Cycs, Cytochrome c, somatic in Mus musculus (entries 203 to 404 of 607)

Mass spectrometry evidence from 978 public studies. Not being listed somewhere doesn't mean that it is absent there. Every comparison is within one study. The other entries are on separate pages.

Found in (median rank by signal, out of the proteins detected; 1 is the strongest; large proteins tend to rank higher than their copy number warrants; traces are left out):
• calvarial osteoblasts — no. 500 of 4800 (1 study)
• mammary tumor cells — no. 380 of 2800 (2 studies, 200 to 570)
• LM3 cells — no. 560 of 5800 (1 study)
• forebrain — no. 510 of 4700 (2 studies, 200 to 830)
• 8-cell embryo — no. 330 of 1900 (4 studies, 180 to 710)
• spinal cord stem cell cultures — no. 530 of 4900 (1 study)
• pelvis — no. 600 of 6100 (1 study)
• inhibitory forebrain neurons — no. 470 of 3800 (1 study)
• neocortex — no. 560 of 5100 (1 study)
• MIN6 cells — no. 580 of 5600 (2 studies, 120 to 1000)
• oocytes and preimplantation embryos — no. 400 of 2600 (1 study)
• NCU10K cells — no. 480 of 3600 (1 study)
• preosteoclasts — no. 600 of 5600 (1 study)
• activated B cells — no. 720 of 7800 (2 studies, 370 to 1100)
• 4-cell embryo — no. 340 of 1700 (4 studies, 220 to 810)
• full-grown oocytes — no. 470 of 3200 (2 studies, 350 to 600)
• colon enterocytes — no. 320 of 1500 (1 study)
• lung endothelial cells — no. 260 of 900 (1 study)
• feces (microbial community with Mus musculus) — no. 200 of 530 (2 studies, 64 to 330)
• NIH-3T3 cells — no. 580 of 4600 (8 studies, middle half 520 to 1000)
• saliva — no. 460 of 2700 (1 study)
• natural killer cells — no. 600 of 4600 (2 studies, 180 to 1000)
• spinal cord neural stem cells — no. 650 of 5400 (1 study)
• suprachiasmatic nucleus — no. 350 of 1500 (1 study)
• RAW264.7 cells — no. 560 of 3800 (6 studies, 250 to 1200)
• immortalized macrophages — no. 530 of 3400 (2 studies, 490 to 570)
• Pfa1 embryonic fibroblasts — no. 400 of 1900 (1 study)
• monocytic MDSCs — no. 390 of 1900 (1 study)
• pulmonary artery smooth muscle cells — no. 430 of 2200 (1 study)
• colon absorptive progenitor cells — no. 380 of 1600 (1 study)
• round spermatids — no. 730 of 6100 (2 studies, 620 to 840)
• alveolar macrophages — no. 590 of 4000 (1 study)
• embryo head — no. 810 of 7400 (1 study)
• KP-1 cells — no. 570 of 3600 (1 study)
• cytotoxic T cells — no. 770 of 6600 (5 studies, 590 to 1300)
• cecal submucosal edema — no. 430 of 2100 (1 study)
• feces — no. 300 of 990 (1 study)
• bEnd.3 cells — no. 700 of 5300 (2 studies, 350 to 1100)
• lymph node T cells — no. 810 of 7000 (1 study)
• medial prefrontal cortex — no. 480 of 2400 (1 study)
• CD8+ T cells — no. 800 of 6500 (15 studies, middle half 480 to 1000)
• pre-B cells — no. 550 of 3000 (2 studies, 350 to 740)
• flexor digitorum brevis muscle — no. 410 of 1700 (1 study)
• gastruloids — no. 710 of 5000 (1 study)
• forebrain excitatory neurons — no. 680 of 4700 (1 study)
• lung — no. 720 of 5000 (21 studies, middle half 340 to 1100)
• embryonic heart ventricle — no. 220 of 500 (1 study)
• naive CD4+ T cells — no. 490 of 2300 (2 studies, 410 to 570)
• blood plasma — no. 290 of 800 (10 studies, middle half 240 to 410)
• lens — no. 570 of 3100 (2 studies, 340 to 790)
• renal proximal tubule cells — no. 470 of 2000 (1 study)
• pancreatic epithelial cells — no. 760 of 5400 (1 study)
• neural stem cells — no. 620 of 3600 (4 studies, 530 to 1400)
• intestinal organoids — no. 710 of 4600 (3 studies, 290 to 730)
• 1-cell embryo — no. 470 of 2000 (2 studies, 200 to 740)
• Th17 cells — no. 720 of 4600 (2 studies, 310 to 1100)
• head — no. 810 of 5800 (1 study)
• glomerulus — no. 690 of 4200 (5 studies, 660 to 1000)
• muscle satellite cells — no. 560 of 2700 (1 study)
• hematopoietic stem cells — no. 420 of 1500 (3 studies, 120 to 460)
• splenic CD4+ T cells — no. 450 of 1700 (1 study)
• Y1 cells — no. 630 of 3400 (1 study)
• forearm bone — no. 870 of 6400 (1 study)
• thymus — no. 970 of 7800 (3 studies, 130 to 1300)
• fibroblasts — no. 880 of 6400 (2 studies, 580 to 1200)
• kidney abscess (Mus musculus with Staphylococcus aureus) — no. 510 of 2100 (1 study)
• ear dermis — no. 500 of 2000 (1 study)
• 2-cell embryo — no. 490 of 1800 (2 studies, 220 to 770)
• back skin dermis — no. 510 of 1900 (1 study)
• alveolar type 2 cells — no. 720 of 3700 (1 study)
• colon crypt stem cells — no. 480 of 1600 (1 study)
• Pfa1 cells — no. 760 of 4100 (1 study)
• cerebrospinal fluid — no. 510 of 1800 (5 studies, 130 to 1200)
• T cells — no. 860 of 5100 (4 studies, 210 to 1300)
• tail tendon — no. 580 of 2300 (1 study)
• naive CD8+ T cells — no. 830 of 4700 (2 studies, 600 to 1100)
• cerebral microvessels — no. 590 of 2300 (1 study)
• Hoxb8 progenitor cells — no. 850 of 4800 (1 study)
• bronchoalveolar lavage fluid — no. 540 of 1900 (2 studies, 140 to 940)
• embryo — no. 910 of 5400 (2 studies, 460 to 1400)
• lung fibroblasts — no. 1100 of 7100 (1 study)
• pericytes — no. 900 of 5000 (1 study)
• MPC3 cells — no. 650 of 2500 (1 study)
• neural progenitor cells — no. 630 of 2400 (3 studies, 430 to 1100)
• peritoneal exudate cells — no. 920 of 4700 (1 study)
• back skin — no. 810 of 3600 (1 study)
• peripheral nerve — no. 730 of 2900 (1 study)
• cone photoreceptors — no. 450 of 1100 (1 study)
• urine — no. 340 of 640 (3 studies, 320 to 580)
• periodontal ligament — no. 300 of 500 (1 study)
• iKras PDAC cells — no. 980 of 5100 (1 study)
• colon secretory progenitor cells — no. 460 of 1100 (1 study)
• mIMCD-3 cells — no. 970 of 5100 (2 studies, 860 to 1100)
• podocytes — no. 1000 of 5500 (2 studies, 920 to 1100)
• spleen T cells — no. 800 of 3300 (1 study)
• primary neurons — no. 980 of 5000 (2 studies, 300 to 1700)
• synovial fluid — no. 620 of 2000 (1 study)
• B16-F10 cells — no. 1200 of 7400 (1 study)
• lung neutrophils — no. 900 of 4000 (2 studies, 270 to 1500)
• Hoxb8-derived neutrophils — no. 920 of 3900 (1 study)
• embryonic stem cells — no. 1000 of 5000 (24 studies, middle half 540 to 1600)
• retinal progenitor cells — no. 1100 of 4700 (1 study)
• kidney medullary cells — no. 1000 of 4200 (1 study)
• forepaw — no. 910 of 3500 (1 study)
• peritoneal mast cells — no. 1100 of 4700 (1 study)
• C2C12 myoblasts — no. 650 of 1700 (1 study)
• liver sinusoidal endothelial cells — no. 1300 of 6500 (1 study)
• Th2 cells — no. 1300 of 7200 (2 studies, 790 to 1900)
• LLC cells — no. 1200 of 5500 (1 study)
• lung tumor — no. 1100 of 5000 (2 studies, 430 to 1800)
• oocytes — no. 730 of 2000 (8 studies, middle half 330 to 1000)
• colon tuft cells — no. 470 of 830 (1 study)
• T-cell blasts — no. 1100 of 4100 (1 study)
• abscess interface (Mus musculus with Staphylococcus aureus) — no. 780 of 2200 (1 study)
• germinal vesicle oocytes — no. 1000 of 3800 (2 studies, 260 to 1800)
• ML-1 cells — no. 1400 of 7000 (1 study)
• lacrimal gland — no. 680 of 1500 (1 study)
• lymph node fibroblastic reticular cells — no. 930 of 2800 (1 study)
• mesangial cells — no. 1100 of 3500 (1 study)
• aortic arch — no. 790 of 1900 (2 studies, 550 to 1000)
• hepatocellular carcinoma tumor — no. 600 of 1100 (1 study)
• Ba/F3 cells — no. 1300 of 4900 (3 studies, 620 to 1400)
• gonadal white adipose tissue — no. 590 of 1000 (1 study)
• activated T cells — no. 870 of 2300 (1 study)
• B cells — no. 1400 of 6000 (3 studies, 470 to 1600)
• Hoxb8-FL cells — no. 950 of 2600 (1 study)
• C2C12 cells — no. 1500 of 6100 (2 studies, 1200 to 1900)
• small mesenteric artery — no. 650 of 1100 (1 study)
• cortical neurons (Mus musculus with West Nile virus) — no. 1400 of 4800 (1 study)
• aortic root — no. 980 of 2400 (1 study)
• middle cerebral artery — no. 670 of 1100 (1 study)
• rod photoreceptors — no. 660 of 1100 (1 study)
• Renca cells — no. 620 of 920 (1 study)
• dorsal root ganglion macrophages — no. 890 of 1900 (1 study)
• MutuDC cells — no. 1700 of 6400 (1 study)
• reticulocytes — no. 950 of 2000 (1 study)
• N9 microglia — no. 1700 of 6300 (1 study)
• mammary xenograft tumor (Homo sapiens with Mus musculus) — no. 1900 of 8100 (1 study)
• NSC-34 cells — no. 1700 of 6300 (1 study)
• glomerular endothelial cells — no. 1400 of 4000 (1 study)
• tenocytes — no. 1700 of 6200 (1 study)
• dentate gyrus — no. 1400 of 3800 (2 studies, 400 to 2400)
• KPK cells — no. 1400 of 3700 (1 study)
• bone marrow-derived macrophages (Mus musculus with Mycobacterium avium) — no. 1100 of 2100 (1 study)
• lung tumor-derived cells — no. 1100 of 2000 (1 study)
• cochlea — no. 960 of 1500 (1 study)
• calvaria — no. 1900 of 4600 (1 study)
• RIL-175 cells — no. 1300 of 1900 (1 study)
• liver endothelial cells — no. 1900 of 4100 (1 study)
• MH22a cells — no. 2400 of 6300 (1 study)
• B16 cells — no. 2500 of 5600 (1 study)
• cortical astrocytes — no. 2100 of 3900 (2 studies, 260 to 4000)
• E0771 cells — no. 3100 of 6000 (1 study)
• preMegE bone marrow progenitors — no. 2600 of 4200 (1 study)
• preCFU-E bone marrow progenitors — no. 3000 of 4400 (1 study)

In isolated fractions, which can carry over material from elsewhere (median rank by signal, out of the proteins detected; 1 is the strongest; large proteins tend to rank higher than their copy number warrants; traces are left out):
• kidney, nuclear extract — no. 6 of 7200 (1 study)
• cortical neuron soma, soma — no. 26 of 5800 (1 study)
• cerebellar neurons, axons — no. 14 of 1100 (1 study)
• inferior colliculus, synaptosome-enriched P2 fraction — no. 30 of 4700 (1 study)
• liver, nuclear extract — no. 36 of 6500 (1 study)
• brown adipocytes, mitochondria — no. 35 of 3200 (1 study)
• cortical neuron neurites, neurites — no. 46 of 4500 (1 study)
• gonadal white adipocytes, culture medium — no. 72 of 6900 (1 study)
• striatum, synaptic membranes — no. 46 of 2700 (2 studies, 27 to 65)
• primary hepatocytes, culture medium — no. 50 of 2900 (1 study)
• hippocampus, P2 membrane fraction — no. 62 of 2900 (1 study)
• gastrocnemius muscle, soluble fraction — no. 78 of 4300 (1 study)
• skeletal muscle, soluble fraction — no. 74 of 3100 (1 study)
• striatum, synaptosomes — no. 120 of 7800 (1 study)
• dental epithelium, nucleus — no. 64 of 2000 (1 study)
• bone marrow, membranes — no. 140 of 8500 (1 study)
• heart, mitochondria — no. 48 of 890 (15 studies, middle half 38 to 68)
• heart, decellularized extracellular matrix — no. 85 of 2600 (1 study)
• brain, myelin — no. 42 of 640 (5 studies, 35 to 64)
• heart, membranes — no. 110 of 3800 (2 studies, 26 to 200)
• brain, mitochondria — no. 91 of 2400 (3 studies, 53 to 230)
• synaptosomes — no. 96 of 2300 (2 studies, 30 to 160)
• prefrontal cortex, synaptic membranes — no. 110 of 3100 (1 study)
• cortical cultures, culture medium (Mus musculus with Human alphaherpesvirus 1) — no. 100 of 2600 (1 study)
• cortical cultures, culture medium — no. 100 of 2500 (1 study)
• hippocampus, soluble fraction — no. 83 of 1500 (1 study)
• brain and spinal cord, myelin — no. 150 of 4400 (1 study)
• cortical neurons, axons — no. 77 of 1100 (1 study)
• striatum, synaptic mitochondria — no. 74 of 1000 (1 study)
• cerebellum, synaptic membranes — no. 130 of 3000 (1 study)
• skeletal muscle, mitochondria — no. 62 of 680 (2 studies, 7 to 120)
• lung, nuclear extract — no. 230 of 7400 (1 study)
• hippocampus, synaptosomes — no. 170 of 3900 (6 studies, 77 to 680)
• brown adipose tissue, mitochondria — no. 91 of 1100 (7 studies, 28 to 150)
• brain, synaptic vesicles — no. 150 of 3100 (1 study)
• brain, synaptosomes — no. 120 of 1800 (1 study)
• RAW264.7 cells, phagosomes — no. 150 of 2800 (1 study)
• triceps brachii muscle, soluble fraction — no. 86 of 720 (1 study)
• sciatic nerve, myelin — no. 100 of 1000 (1 study)
• hippocampus, synaptic membranes — no. 180 of 2900 (1 study)
• liver, membranes — no. 200 of 3500 (1 study)
• skeletal muscle, myofibrillar fraction — no. 110 of 1100 (1 study)
• RAW264.7 cells, extracellular vesicles — no. 100 of 930 (1 study)
• GT1-7 cells, mitochondria — no. 220 of 3400 (1 study)
• small intestinal epithelial cells, cytosol — no. 260 of 4900 (1 study)
• kidney, mitochondria — no. 130 of 1100 (2 studies, 39 to 220)
• heart, integral membranes — no. 130 of 1100 (1 study)